## Homo sapiens NLRC3, NLR family CARD domain-containing protein 3

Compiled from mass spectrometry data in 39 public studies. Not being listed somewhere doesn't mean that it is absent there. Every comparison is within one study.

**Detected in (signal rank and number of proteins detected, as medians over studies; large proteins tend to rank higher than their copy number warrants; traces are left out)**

• tumor interstitial fluid  rank 1000 of 2200 (1 study)
• liver sinusoidal endothelial cells  rank 2100 of 6800 (1 study)
• brain  rank 2200 of 6300 (1 study)
• RMG-1 cells  rank 1400 of 2500 (1 study)
• iPSC-derived macrophages  rank 1600 of 3000 (1 study)
• CD34+ hematopoietic stem/progenitor cells  rank 2400 of 7000 (1 study)
• ME-1 cells  rank 2300 of 5800 (1 study)
• Jurkat cells  rank 2400 of 6500 (3 studies, 1700 to 2500)
• skeletal muscle  rank 2200 of 5100 (1 study)
• naive T cells  rank 2300 of 5400 (1 study)
• UT-7 cells  rank 2400 of 5900 (1 study)
• KG-1a cells  rank 2600 of 6000 (1 study)
• memory T cells  rank 2800 of 5500 (1 study)
• RS4;11 cells  rank 2900 of 5800 (1 study)
• KG-1 cells  rank 3000 of 6000 (1 study)
• SKM-1 cells  rank 3000 of 6000 (1 study)
• cerebral cortex  rank 2900 of 5500 (1 study)
• dermal fibroblasts  rank 3500 of 7500 (2 studies, 2100 to 4900)
• SET-2 cells  rank 3200 of 5900 (1 study)
• NB4 cells  rank 3200 of 6000 (1 study)
• TEX cells  rank 3500 of 6800 (1 study)
• Ramos cells  rank 3500 of 6600 (3 studies, 2900 to 3900)
• U937 cells  rank 3200 of 5400 (2 studies, 3000 to 3300)
• pancreatic stroma  rank 3300 of 5300 (1 study)
• CD4+CCR6+ T cells  rank 3300 of 5000 (1 study)
• T cells  rank 3500 of 5400 (1 study)
• exocrine pancreas parenchyma  rank 3700 of 5900 (1 study)
• peripheral blood mononuclear cells  rank 3700 of 5500 (2 studies, 3500 to 4000)
• HL-60 cells  rank 3900 of 5900 (1 study)
• THP-1 cells  rank 4000 of 6100 (1 study)
• PLB-985 cells  rank 4000 of 5900 (1 study)
• monocyte-derived macrophages  rank 4000 of 5700 (1 study)
• HMy2.C1R cells  rank 4800 of 7700 (1 study)
• KBM-7 cells  rank 4800 of 7500 (1 study)
• SEM cells  rank 5600 of 8100 (1 study)

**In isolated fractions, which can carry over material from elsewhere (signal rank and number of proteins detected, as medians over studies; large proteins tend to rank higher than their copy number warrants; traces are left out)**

• MDA-MB-231 cells, mitochondria  rank 380 of 2100 (1 study)
• MCF-12F cells, mitochondria  rank 520 of 2100 (1 study)

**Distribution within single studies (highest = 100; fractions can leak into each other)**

• liver sinusoidal endothelial cells 100
• ME-1 cells 100, UT-7 cells 86, KG-1a cells 78, Kasumi-1 cells 67, down to MV4-11 cells 16
• TALL-104 cells 100, MOLT-13 cells 61, PEER cells 60, CCRF-CEM cells 58, down to NALM-6 cells 12
• MDA-MB-231 cells mitochondria 100, MCF-12F cells mitochondria 51, T47D cells mitochondria 12
• fractions of MDA-MB-231 cells: blebbisomes 100, motile vesicles 63, large extracellular vesicles 46

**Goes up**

• IFNγ plus LPS (48 h) vs untreated [macrophages differentiated from human induced pluripotent stem cells]: 3.4-fold (n=3)
• IFNγ plus LPS vs IL-4 (48 h) [macrophages differentiated from human induced pluripotent stem cells]: 3.7-fold (n=3)
• FT671 vs DMSO, undifferentiated [human SH-SY5Y neuroblastoma cells]: quantified only in Undiff FT671 (n=3)
• 2 days after wounding vs 1 day after wounding [full-thickness skin biopsies from leg wounds of healthy older adults]: 4.5-fold (n=14)
• 7 days after wounding vs 1 day after wounding [full-thickness skin biopsies from leg wounds of healthy older adults]: 3.8-fold (n=14)
• temozolomide for 6 days vs untreated [human U251 glioblastoma cells under continuous temozolomide treatment]: 1.8-fold (n=5)

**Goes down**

• narciclasine (24 h) vs DMSO [human HMC3 microglial cells]: 1.6-fold (n=3)
• iPSC 201B7 vs parental dermal fibroblasts [human induced pluripotent stem cells 201B7 vs human dermal fibroblasts HDF1388 in culture]: quantified only in Fibroblasts (n=3)
• prostratin vs untreated [human U937 promonocytic cells]: 1.4-fold (n=3)

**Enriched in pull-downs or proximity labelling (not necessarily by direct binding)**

• EV RNA-tagged pull-down vs control, 3 h co-incubation [RNA-binding protein pull-downs from human Jurkat T cells co-incubated with EVs from RBE cells]: quantified only in EV RNA 3 h (n=3)
• EV RNA-tagged pull-down vs control, 5 h co-incubation [RNA-binding protein pull-downs from human Jurkat T cells co-incubated with EVs from RBE cells]: quantified only in EV RNA 5 h (n=3)